== Arabidopsis thaliana TET7 Tetraspanin-7 ==

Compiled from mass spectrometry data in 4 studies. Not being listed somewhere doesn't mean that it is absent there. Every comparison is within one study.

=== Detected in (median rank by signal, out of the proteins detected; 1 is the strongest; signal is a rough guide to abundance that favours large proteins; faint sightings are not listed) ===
whole plant  rank 4200 of 10000 (1 study)
seedling  rank 3400 of 5800 (2 studies, 2700 to 4100)

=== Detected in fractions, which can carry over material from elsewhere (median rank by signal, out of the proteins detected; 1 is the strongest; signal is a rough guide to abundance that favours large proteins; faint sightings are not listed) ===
cultured cells, clathrin-coated vesicles  rank 900 of 3400 (1 study)